Trypanosoma cruzi TCDM_02151 Chaperonin HSP60/CNP60

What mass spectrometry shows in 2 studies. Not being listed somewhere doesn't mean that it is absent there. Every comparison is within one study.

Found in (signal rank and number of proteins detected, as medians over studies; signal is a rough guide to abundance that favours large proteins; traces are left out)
• cultured cells	rank 510 of 3400 (2 studies, 360 to 660)
• cultured cells (Trypanosoma cruzi with Rattus norvegicus)	rank 1300 of 3100 (1 study)

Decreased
• Trypanosoma cruzi Sylvio X10 metacyclic trypomastigotes purified from culture vs Trypanosoma cruzi Sylvio X10 epimastigotes from axenic culture | metacyclic trypomastigotes vs epimastigotes | 1.5× (n=4)
• Trypanosoma cruzi Sylvio X10 amastigotes purified from infected H9-C2 cardiomyocyte cultures vs Trypanosoma cruzi Sylvio X10 epimastigotes from axenic culture | amastigotes vs epimastigotes | 2.4× (n=4)
• Trypanosoma cruzi Sylvio X10 cell culture-derived trypomastigotes from infected H9-C2 cardiomyocyte cultures vs Trypanosoma cruzi Sylvio X10 epimastigotes from axenic culture | cell-derived trypomastigotes vs epimastigotes | 2.3× (n=4)